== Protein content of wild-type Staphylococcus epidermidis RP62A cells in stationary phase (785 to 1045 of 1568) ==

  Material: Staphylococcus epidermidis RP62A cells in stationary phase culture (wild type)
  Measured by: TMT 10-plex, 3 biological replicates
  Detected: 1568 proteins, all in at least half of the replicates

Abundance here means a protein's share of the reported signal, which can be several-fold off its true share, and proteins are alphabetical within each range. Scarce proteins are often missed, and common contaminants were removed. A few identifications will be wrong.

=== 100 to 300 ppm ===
Acetyl-coenzyme A carboxylase carboxyl transferase subunit alpha (accA) [Q5HNK5]; Ribulokinase (araB) [Q5HLQ6]; Argininosuccinate lyase (argH) [Q5HQK1]; Arginine repressor (argR) [Q5HP32]; 3-dehydroquinate synthase (aroB) [Q5HP78]; thioredoxin-dependent peroxiredoxin (bcp) [Q5HN72]; Putative cysteine ligase BshC (bshC) [Q5HQ15]; Carbamoyl phosphate synthase small chain (carA) [Q5HPY9]; Cardiolipin synthase 1 (cls1) [Q5HPM5]; Coenzyme A biosynthesis bifunctional protein CoaBC (coaBC) [Q5HPX9]; NAD-dependent protein deacetylase (cobB) [Q5HM33]; Coproporphyrin III ferrochelatase (cpfC) [Q5HNA5]; DEAD-box ATP-dependent RNA helicase CshB (cshB) [Q5HNZ0]; Transcriptional regulator CtsR (ctsR) [Q5HRN1]; Serine acetyltransferase (cysE) [Q5HRM4].
Probable inorganic carbon transporter subunit DabA (dabA) [Q5HRV7]; Diacylglycerol kinase (dagK) [Q5HN36]; 4-hydroxy-tetrahydrodipicolinate reductase (dapB) [Q5HPE6]; 2,3,4,5-tetrahydropyridine-2,6-dicarboxylate N-acetyltransferase (dapH) [Q5HPE5]; D-alanine aminotransferase (dat) [Q5HNG0]; Replicative DNA helicase (dnaB) [Q5HK15]; Probable tRNA-dihydrouridine synthase (dus) [Q5HKD5]; Methionyl-tRNA formyltransferase (fmt) [Q5HPX5]; Isopentenyl-diphosphate delta-isomerase (fni) [Q5HLP8]; Dihydrofolate reductase (folA) [Q5HPB1]; Dihydrofolate synthase/folylpolyglutamate synthase (folC) [Q5HNP0]; Dihydropteroate synthase (folP) [Q5HRP0]; Formamidopyrimidine-DNA glycosylase (fpg) [Q5HNL5]; Cell division protein FtsL (ftsL) [Q5HQ12]; Ferric uptake regulation protein (fur) [Q5HNZ4].
Gap transcriptional regulator (gapR) [Q5HQV5]; 3-oxoacyl-[acyl-carrier-protein] reductase FabG (gdh) [Q5HLZ1]; Protein GlcT (glcT) [Q5HPI3]; Glycerol uptake facilitator protein (glpF) [Q5HPP2]; Glycerol uptake operon antiterminator regulatory protein (glpP) [Q5HPP3]; Glycerol-3-phosphate transporter (glpT) [Q5HLC7]; Glutamate synthase, small subunit (gltD) [Q5HRT4]; Proton/sodium-glutamate symport protein (gltT) [Q5HLL1]; Guanylate kinase (gmk) [Q5HPY1]; Gluconokinase (gntK) [Q5HLC9]; Response regulator protein GraR (graR) [Q5HR81]; Sensor histidine kinase GraS (graS) [Q5HR80]; UDP-N-acetylglucosamine--peptide N-acetylglucosaminyltransferase GtfA subunit (gtfA) [Q5HKR7]; GTPase HflX (hflX) [Q5HPN5]; RNA-binding protein Hfq (hfq) [Q5HPN7].
Homoserine dehydrogenase (hom) [Q5HPL4]; Formimidoylglutamase (hutG) [Q5HLR4]; Alpha-keto-acid decarboxylase (ipdC) [Q5HKV0]; Galactose-6-phosphate isomerase subunit LacB (lacB) [Q5HM36]; LexA repressor (lexA) [Q5HPK2]; Octanoyl-[GcvH]:protein N-octanoyltransferase (lipL) [Q5HRF6]; Antiholin-like protein LrgB (lrgB) [Q5HLG0]; Sensor protein LytS (lytS) [Q5HLG3]; Mannose-6-phosphate isomerase (manA-1) [Q5HM77]; Endoribonuclease MazF (mazF) [Q5HME7]; Protein-arginine kinase (mcsB) [Q5HRM9]; 2-succinylbenzoate--CoA ligase (menE) [Q5HNB2]; Demethylmenaquinone methyltransferase (menG) [Q5HP74]; tRNA-2-methylthio-N(6)-dimethylallyladenosine synthase (miaB) [Q5HPP8]; GTP 3',8-cyclase (moaA) [Q5HLY1].
Molybdopterin synthase catalytic subunit (moaE) [Q5HLX8]; Phosphatidylglycerol lysyltransferase (mprF) [Q5HPI1]; Transcriptional regulator MraZ (mraZ) [Q5HQ14]; Cell shape-determining protein MreC (mreC) [Q5HNQ2]; Large-conductance mechanosensitive channel (mscL) [Q5HPJ2]; 5'-methylthioadenosine/S-adenosylhomocysteine nucleosidase (mtnN) [Q5HNU8]; Glutamate racemase (murI) [Q5HQ24]; diphosphomevalonate decarboxylase (mvaD) [Q5HRF4]; Probable nicotinate-nucleotide adenylyltransferase (nadD) [Q5HNV3]; NADPH-dependent oxidoreductase (nfrA) [Q5HRX9]; Transcriptional regulator NirR (nirR) [Q5HLJ5]; Oxygen sensor histidine kinase NreB (nreB) [Q5HLK5]; Aspartate 1-decarboxylase (panD) [Q5HL37]; CDP-diacylglycerol--glycerol-3-phosphate 3-phosphatidyltransferase (pgsA) [Q5HPQ8]; Replication restart protein PriA (priA) [Q5HPX8].
Peptidyl-tRNA hydrolase (pth) [Q5HRQ3]; 5-oxoprolinase subunit A (pxpA) [Q5HNU6]; 6,7-dimethyl-8-ribityllumazine synthase (ribH) [Q5HNE4]; Ribosome maturation factor RimM (rimM) [Q5HPV2]; Ribosome maturation factor RimP (rimP) [Q5HPS6]; Ribosomal RNA large subunit methyltransferase H (rlmH) [Q5HK23]; Probable dual-specificity RNA methyltransferase RlmN (rlmN) [Q5HPX3]; Ribonuclease HIII (rnhC) [Q5HQ34]; HTH-type transcriptional regulator rot (rot) [Q5HNE7]; Ribose-5-phosphate isomerase A (rpiA) [Q5HLQ9]; Large ribosomal subunit protein bL32 (rpmF) [Q5HQ39]; Large ribosomal subunit protein bL33C (rpmG3) [Q5HRL8]; RNA polymerase sigma factor (rpoF) [Q5HMF1]; Small ribosomal subunit protein uS14B (rpsZ) [Q5HM12]; Ribosomal silencing factor RsfS (rsfS) [Q5HNV5].
Ribosomal RNA small subunit methyltransferase A (rsmA) [Q5HRR2]; Holliday junction branch migration complex subunit RuvA (ruvA) [Q5HNQ9]; Holliday junction branch migration complex subunit RuvB (ruvB) [Q5HNR0]; Iron-sulfur cluster repair protein ScdA (scdA) [Q5HR69]; Segregation and condensation protein B (scpB) [Q5HP56]; Sucrose operon repressor (scrR) [Q5HMX8]; Protein translocase subunit SecA 2 (secA2) [Q5HKR6]; Probable acetyl-CoA acyltransferase (SERP0032) [Q5HS07]; Glyoxalase/fosfomycin resistance/dioxygenase domain-containing protein (SERP0079) [Q5HRW3]; Na+-translocating membrane potential-generating system MpsC domain-containing protein (SERP0087) [Q5HRV5]; Carboxylesterase, putative (SERP0090) [Q5HRV2]; Trans-sulfuration enzyme family protein (SERP0095) [Q5HRU7]; Uncharacterized protein (SERP0102) [Q5HRU0]; MutT/nudix family protein (SERP0103) [Q5HRT9]; Transcriptional regulatory protein GltC, putative (SERP0107) [Q5HRT5].
Deoxyribonuclease, TatD family (SERP0129) [Q5HRR4]; Cell-division protein DivIC, putative (SERP0145) [Q5HRP8]; UvrB/UvrC domain protein (SERP0163) [Q5HRN0]; NYN domain-containing protein (SERP0173) [Q5HRM0]; Amidohydrolase family protein (SERP0190) [Q5HRK3]; Ornithine cyclodeaminase/mu-crystallin family protein (SERP0192) [Q5HRK1]; Hydrolase, haloacid dehalogenase-like family (SERP0199) [Q5HRJ4]; phosphomevalonate kinase (SERP0240) [Q5HRF3]; Na+/H+ antiporter, putative (SERP0289) [Q5HRA4]; Teichoic acid biosynthesis protein B, putative (SERP0298) [Q5HR95]; Branched-chain amino acid transport system II carrier protein (SERP0308) [Q5HR85]; ABC transporter, permease protein (SERP0315) [Q5HR78]; Cobalamin synthesis/P47K family protein (SERP0344) [Q5HR49]; Anion transporter family protein (SERP0348) [Q5HR45]; DoxX family protein (SERP0366) [Q5HR27].
Carnitine transport ATP-binding protein OpuCA (SERP0385) [Q5HR10]; Probable ergothioneine transporter EgtUBC (SERP0386) [Q5HR09]; Putative 5'(3')-deoxyribonucleotidase (SERP0388) [Q5HR07]; Lipoprotein, putative (SERP0407) [Q5HQY9]; Uncharacterized membrane protein SERP0413 (SERP0413) [Q5HQY3]; DegV family protein (SERP0416) [Q5HQY0]; Gluconeogenesis factor (SERP0434) [Q5HQW2]; Epimerase family protein SERP0438 (SERP0438) [Q5HQV8]; Uncharacterized protein (SERP0457) [Q5HQU0]; Phage-related replication protein (SERP0469) [Q5HQS8]; Flagellar hook-length control protein-related protein (SERP0470) [Q5HQS7]; Thioredoxin, putative (SERP0483) [Q5HQR5]; CBS domain protein (SERP0507) [Q5HQP1]; DUF86 domain-containing protein (SERP0514) [Q5HQN4]; D-isomer specific 2-hydroxyacid dehydrogenase family protein (SERP0516) [Q5HQN2].
UPF0349 protein SERP0525 (SERP0525) [Q5HQM3]; ComA2 family protein (SERP0530) [Q5HQL8]; General stress protein 13 (SERP0541) [Q5HQK7]; Hydrolase, haloacid dehalogenase-like family (SERP0561) [Q5HQI8]; Na+/H+ exchanger family protein, putative (SERP0590) [Q5HQF9]; Esterase family protein (SERP0603) [Q5HQF0]; lipoate--protein ligase (SERP0616) [Q5HQD7]; Aminotransferase (SERP0633) [Q5HQC2]; Transcriptional regulator, putative (SERP0640) [Q5HQB5]; UPF0223 protein SERP0684 (SERP0684) [Q5HQ72]; DUF4064 domain-containing protein (SERP0690) [Q5HQ66]; SCP-like extracellular protein (SERP0708) [Q5HQ49]; 16S rRNA (Guanine(966)-N(2))-methyltransferase RsmD (SERP0714) [Q5HQ43]; RNA methyltransferase, TrmH family (SERP0720) [Q5HQ37]; Thiamine diphosphokinase (SERP0789) [Q5HPW8].
TIGR00282 family metallophosphoesterase (SERP0855) [Q5HPQ3]; Pyruvate ferredoxin oxidoreductase, beta subunit (SERP0857) [Q5HPQ1]; Aluminum resistance protein (SERP0874) [Q5HPN4]; Hydrolase, haloacid dehalogenase-like family (SERP0900) [Q5HPL1]; Uncharacterized protein (SERP0901) [Q5HPL0]; Uncharacterized protein SERP0923 (SERP0923) [Q5HPI8]; Regulatory protein MsrR (SERP0932) [Q5HPH9]; Probable tautomerase SERP0934 (SERP0934) [Q5HPH8]; Transferrin receptor (SERP0949) [Q5HPG3]; Alanine racemase family protein (SERP0969) [Q5HPE3]; XpaC protein, putative (SERP0975) [Q5HPD7]; Uncharacterized protein SERP0979 (SERP0979) [Q5HPD3]; YozC (SERP0980) [Q5HPD2]; Acetyltransferase, GNAT family (SERP0994) [Q5HPB9]; Putative hemin transport system permease protein HrtB (SERP1005) [Q5HPA8].
Bacilliredoxin SERP1006 (SERP1006) [Q5HPA7]; Dynamin N-terminal domain-containing protein (SERP1013) [Q5HPA0]; Glycosyl transferase, group 1 family protein (SERP1028) [Q5HP85]; Zinc metallopeptidase (SERP1030) [Q5HP83]; Uncharacterized protein (SERP1033) [Q5HP80]; Heptaprenyl pyrophosphate synthase subunit A (SERP1040) [Q5HP73]; Oxidoreductase, short-chain dehydrogenase/reductase family (SERP1064) [Q5HP49]; Bacilliredoxin SERP1075 (SERP1075) [Q5HP38]; Uncharacterized protein (SERP1086) [Q5HP27]; Thiamine-binding protein domain-containing protein (SERP1111) [Q5HP03]; Rhomboid family protein (SERP1114) [Q5HP00]; 5-formyltetrahydrofolate cyclo-ligase (SERP1115) [Q5HNZ9]; CBS domain protein (SERP1130) [Q5HNY4]; Uncharacterized protein (SERP1141) [Q5HNX3]; GTP-binding protein, putative (SERP1164) [Q5HNV0].
Urea amidolyase-related protein (SERP1171) [Q5HNU3]; UPF0297 protein SERP1181 (SERP1181) [Q5HNT3]; Aminotransferase, class V (SERP1186) [Q5HNS8]; DNA-3-methyladenine glycosylase I, putative (SERP1229) [Q5HNN8]; Uncharacterized protein (SERP1240) [Q5HNM7]; DHH family protein (SERP1267) [Q5HNK1]; CBS domain protein (SERP1268) [Q5HNK0]; GAF domain protein (SERP1282) [Q5HNI7]; OsmC/Ohr family protein (SERP1286) [Q5HNI3]; Aminotransferase, class V (SERP1287) [Q5HNI2]; UPF0354 protein SERP1303 (SERP1303) [Q5HNG6]; Aminoglycoside phosphotransferase domain-containing protein (SERP1308) [Q5HNG1]; Pseudouridine synthase (SERP1312) [Q5HNF7]; Polysaccharide biosynthesis protein (SERP1313) [Q5HNF6]; NAD(P)/FAD-dependent oxidoreductase (SERP1315) [Q5HNF4].
Lysophospholipase, putative (SERP1323) [Q5HNE6]; Putative tRNA (cytidine(34)-2'-O)-methyltransferase (SERP1391) [Q5HN81]; ABC transporter, permease/ATP-binding protein (SERP1403) [Q5HN69]; ABC transporter, ATP-binding protein (SERP1409) [Q5HN63]; Cytosolic protein (SERP1414) [Q5HN58]; Cytosolic long-chain acyl-CoA thioester hydrolase family protein (SERP1416) [Q5HN56]; YtxH domain-containing protein (SERP1420) [Q5HN52]; Cell wall-active antibiotics response LiaF-like C-terminal domain-containing protein (SERP1424) [Q5HN48]; Uncharacterized RNA methyltransferase SERP1435 (SERP1435) [Q5HN37]; Peptidase C45 hydrolase domain-containing protein (SERP1469) [Q5HN05]; Phenol-soluble modulin export ABC transporter permease subunit PmtD (SERP1474) [Q5HN01]; Transcriptional regulator, GntR family (SERP1478) [Q5HMZ7]; Hydrolase, carbon-nitrogen family (SERP1488) [Q5HMY7]; MutS family protein (SERP1660) [Q5HMG8]; Gcp-like domain-containing protein (SERP1663) [Q5HMG5].
Membrane protein, putative (SERP1686) [Q5HME2]; HMA domain-containing protein (SERP1693) [Q5HMD5]; UDP-N-acetylglucosamine 2-epimerase (non-hydrolyzing) (SERP1717) [Q5HMB2]; DUF2750 domain-containing protein (SERP1738) [Q5HM91]; DUF393 domain-containing protein (SERP1749) [Q5HM80]; Iron-sulfur cluster carrier protein (SERP1765) [Q5HM64]; Siderophore synthetase (SERP1779) [Q5HM50]; Sialic acid synthase (SERP1781) [Q5HM48]; DNA repair/chromosome segregation ATPase (SERP1841) [Q5HLY9]; Molybdopterin biosynthesis MoeB protein, putative (SERP1858) [Q5HLX3]; Inositol monophosphatase family protein (SERP1894) [Q5HLT8]; Phosphosugar-binding transcriptional regulator, RpiR family (SERP1901) [Q5HLT1]; Flavin reductase like domain-containing protein (SERP1916) [Q5HLR7]; DUF4097 domain-containing protein (SERP1932) [Q5HLQ2]; Drug transporter, putative (SERP1945) [Q5HLP0].
Transporter, CorA family (SERP1967) [Q5HLM0]; DUF3139 domain-containing protein (SERP1977) [Q5HLL0]; uroporphyrinogen-III C-methyltransferase (SERP1988) [Q5HLJ9]; Amino acid ABC transporter, permease protein (SERP2004) [Q5HLI3]; DUF2188 domain-containing protein (SERP2066) [Q5HLC1]; Esterase, putative (SERP2109) [Q5HL78]; Secretory antigen SsaA-related protein (SERP2120) [Q5HL67]; Membrane protein, putative (SERP2137) [Q5HL50]; Fructosamine kinase family protein (SERP2143) [Q5HL44]; Lipoprotein, putative (SERP2161) [Q5HL26]; DNA-binding response regulator (SERP2206) [Q5HKY1]; S-formylglutathione hydrolase (SERP2245) [Q5HKU7]; Probable succinyl-diaminopimelate desuccinylase (SERP2253) [Q5HKT9]; Cell wall surface anchor family protein (SERP2264) [Q5HKS8]; DoxX family protein (SERP2271) [Q5HKS1].
ATPase (SERP2333) [Q5HKL1]; Transcriptional regulator, TetR family (SERP2362) [Q5HKI3]; Quinolone resistance protein NorB (SERP2380) [Q5HKG5]; Uncharacterized lipoprotein SERP2445 (SERP2445) [Q5HKA4]; SsrA-binding protein (smpB) [Q5HQU5]; Staphylococcal secretory antigen SsaA (ssaA1) [Q5HLV2]; Single-stranded DNA-binding protein (ssb) [Q5HRZ4]; Membrane-associated protein TcaA (tcaA) [Q5HLN7]; Hydroxymethylpyrimidine/phosphomethylpyrimidine kinase (thiD-2) [Q5HMC8]; Thiazole synthase (thiG) [Q5HLB4]; tRNA (guanine-N(7)-)-methyltransferase (trmB) [Q5HNG2]; Methylenetetrahydrofolate--tRNA-(uracil-5-)-methyltransferase TrmFO (trmFO) [Q5HPU1]; tRNA N6-adenosine threonylcarbamoyltransferase (tsaD) [Q5HMG7]; Uridine kinase (udk) [Q5HNT9]; Isoprenyl transferase (uppS) [Q5HPT1].
Urease subunit alpha (ureC) [Q5HLW1]; Urease accessory protein UreE (ureE) [Q5HLW0]; UvrABC system protein C (uvrC) [Q5HQ28]; Putative long chain fatty acid-CoA ligase VraA (vraA) [Q5HRH4]; Xylulose kinase (xylB) [Q5HL88]; YvcD protein (yvcD) [Q5HQW5].